Title: Mus musculus Dus2 (tRNA-dihydrouridine(20) synthase [NAD(P)+]-like) [Q9D7B1]

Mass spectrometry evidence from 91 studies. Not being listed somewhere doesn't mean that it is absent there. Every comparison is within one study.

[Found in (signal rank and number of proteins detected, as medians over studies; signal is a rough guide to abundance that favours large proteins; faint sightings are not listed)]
spermatocytes  #880 of 7000 (1 study)
IMG microglial cells  #2000 of 8100 (1 study)
spermatogonia  #2000 of 7300 (1 study)
immortalized bone marrow-derived macrophages  #1800 of 5100 (1 study)
round spermatids  #2200 of 7000 (1 study)
microglia  #2600 of 8300 (2 studies, 640 to 4600)
activated splenocytes  #2000 of 5000 (1 study)
urine  #1400 of 2000 (1 study)
ML-1 cells  #2600 of 7000 (1 study)
MEF cells  #2200 of 5100 (1 study)
mini-oocytes  #2600 of 6000 (1 study)
circle of Willis  #2300 of 4000 (1 study)
cortex  #3000 of 6700 (1 study)
natural killer cells  #2600 of 4600 (1 study)
BV-2 cells  #3300 of 7100 (2 studies, 3000 to 3500)
embryo  #3000 of 5700 (1 study)
embryonic stem cells  #3100 of 6200 (12 studies, middle half 2800 to 3900)
B16-F10 cells  #3600 of 7400 (1 study)
skeletal muscle  #2500 of 3600 (1 study)
primary neurons  #4100 of 9200 (1 study)
gastruloids  #3100 of 5000 (1 study)
NIH-3T3 cells  #3300 of 5700 (1 study)
E0771 cells  #3400 of 6000 (1 study)
hippocampal neurons  #4000 of 8000 (1 study)
lung  #4500 of 9400 (2 studies, 2700 to 6300)
lymph node T cells  #3800 of 7000 (1 study)
cerebellum  #3600 of 6000 (1 study)
brain  #4200 of 8100 (2 studies, 3300 to 5100)
colon epithelial cells  #3300 of 4700 (1 study)
MH22a cells  #3800 of 6300 (1 study)
pluripotent stem cells  #4200 of 7000 (1 study)
lung adenocarcinoma cells  #3700 of 5500 (1 study)
cerebral cortex  #4100 of 6600 (1 study)
B cells  #4300 of 7500 (1 study)
liver  #4300 of 7300 (8 studies, middle half 2800 to 5100)
spleen B cells  #3700 of 5300 (1 study)
head  #3900 of 5800 (1 study)
CD8+ T cells  #4300 of 7100 (5 studies, 3600 to 4900)
forebrain  #4400 of 7600 (1 study)
activated B cells  #4600 of 7800 (2 studies, 4400 to 4700)
kidney tubules  #4000 of 6100 (2 studies, 3800 to 4200)
Th2 cells  #4400 of 7200 (2 studies, 4300 to 4500)
RAW264.7 cells  #4100 of 6200 (1 study)
embryonic fibroblasts  #4200 of 6500 (5 studies, 4000 to 5000)
cultured microglia  #4500 of 7000 (1 study)
bone marrow inflammatory monocytes  #4400 of 6700 (1 study)
CGR8 cells  #4200 of 6000 (1 study)
bone marrow-derived macrophages  #4900 of 7800 (1 study)
podocytes  #4900 of 7400 (1 study)
mast cells  #4600 of 6600 (1 study)
Hepa 1-6 cells  #5000 of 7800 (1 study)
T cells  #4900 of 7400 (1 study)
MIN6 cells  #5400 of 8300 (1 study)
kidney glomerulus  #5900 of 8800 (1 study)
glomeruli  #6400 of 9700 (1 study)

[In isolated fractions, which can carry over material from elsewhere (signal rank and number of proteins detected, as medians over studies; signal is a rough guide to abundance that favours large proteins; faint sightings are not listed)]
liver, pericentric heterochromatin  #230 of 2100 (1 study)
brain, nucleus  #290 of 3100 (1 study)
brain, pericentric heterochromatin  #320 of 2800 (1 study)
liver, nucleus  #500 of 2800 (1 study)

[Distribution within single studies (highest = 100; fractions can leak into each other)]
heart 100, skeletal muscle 39, small intestine 16, brain 14, down to lung 7
fractions of 4T1 cells: motile vesicles 100, large extracellular vesicles 22, small extracellular vesicles 20, blebbisomes 18, down to 2800 g pellet 12

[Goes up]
primary B cells from mouse lymph nodes; activated vs naive: 7.8x (n=3)
CD19+ B cells sorted from lymph nodes of adult C57BL/6 mice; LPS and IL-4 (24 h) vs naive: 3.8x (n=3)
B cells purified from lymph nodes of adult C57BL/6 mice; anti-CD40 (40 h) vs naive: quantified only in CD40 (n=3)
B cells purified from lymph nodes of adult C57BL/6 mice; anti-CD40 + IL-4 (40 h) vs naive: quantified only in CD40 + IL-4 (n=3)
B cells purified from lymph nodes of adult C57BL/6 mice; anti-IgM (40 h) vs naive: quantified only in IgM (n=3)
B cells purified from lymph nodes of adult C57BL/6 mice; anti-IgM + anti-CD40 (40 h) vs naive: quantified only in IgM + CD40 (n=3); this study has 2 more such comparisons
primary CD4+ T cells from mice transduced with an empty vector; CD3/CD28 activation for 24 h vs non-stimulated, empty vector: 1.6x (n=4)
primary CD4+ T cells from mice transduced with an empty vector; CD3/CD28 activation for 48 h vs non-stimulated, empty vector: 2x (n=4)
CD8+ T cells from wild-type mice; CD3/CD28 stimulation for 48 h vs not stimulated, Foxk1 knockout: 3.3x (n=4)
mouse E14Tg2a embryonic stem cells; epiblast-like stem cells (72 h) vs 2iL ground state: 1.7x (n=3)
mouse E14Tg2a embryonic stem cells; 2iL to serum/LIF for 3 days vs 2iL: 1.6x (n=3)
mouse E14Tg2a embryonic stem cells; CHIR99021 only (PD0325901 withdrawn) for 1 day vs 2iL: 1.7x (n=3)
female 1.8 XX mouse embryonic stem cells; Klhl13 and Dusp9 heterozygous deletion vs XX wild type: 1.8x (n=6)
liver of mice; liver-specific Lonp1 knockout vs wild type: 1.9x (n=3)

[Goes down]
mouse embryonic fibroblasts and early iPSC colonies during reprogramming with Yamanaka factors; CYLD-deficient vs wild-type, day 3 of reprogramming: 1.5x (n=3)
mouse embryonic stem cell-derived gastruloids; 96 h vs 0 h: 1.6x (n=3)
mouse embryonic stem cell-derived gastruloids; 120 h vs 0 h: 1.6x (n=3)
mouse Hepa1-6 hepatoma cells; 6-AN/Cys@ZIF-8 (24 h) vs untreated: 2x (n=4)
cultured primary mouse mast cells; IgE, IL-4 and IL-33 vs untreated: 1.6x (n=4)
neocortex lysate of CD-1 mice; E15.5 vs E14: 5.7x (n=3)
sorted male germ cells from mouse testis; round spermatids vs late diplotene spermatocytes: 1.7x (n=3)
sorted male germ cells from mouse testis; zygotene vs leptotene spermatocytes: 1.6x (n=3)

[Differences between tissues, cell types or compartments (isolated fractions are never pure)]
extracellular vesicles from mouse 4T1 breast cancer cells; MoVes vs small EVs: 5.5x higher (n=3)
extracellular vesicles from mouse 4T1 breast cancer cells; MoVes vs large EVs: 3.6x higher (n=3)

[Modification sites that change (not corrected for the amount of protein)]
S447 phosphorylation (Q9D7B1): mouse 3T3-L1 adipocytes differentiated in culture; dexamethasone vs untreated, both unstimulated: 3.1x lower (n=4)
T338 phosphorylation (Q9D7B1): ULK1/ULK2 double knockout mouse embryonic fibroblasts; HBSS starvation (1 h) vs fed DMEM, in ULK1-re-expressing cells: 1.7x higher (n=5)